**LOC100736962 – Liver carboxylesterase in Sus scrofa**

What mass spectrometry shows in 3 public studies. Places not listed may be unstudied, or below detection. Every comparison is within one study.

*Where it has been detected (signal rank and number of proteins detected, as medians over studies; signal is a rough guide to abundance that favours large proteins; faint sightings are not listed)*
• endometrium; rank 520 of 5100 (1 study)
• heart left ventricle; rank 530 of 1300 (1 study)

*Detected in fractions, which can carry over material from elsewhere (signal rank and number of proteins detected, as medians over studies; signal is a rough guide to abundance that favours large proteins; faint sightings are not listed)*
• liver, microsomes; rank 280 of 1800 (1 study)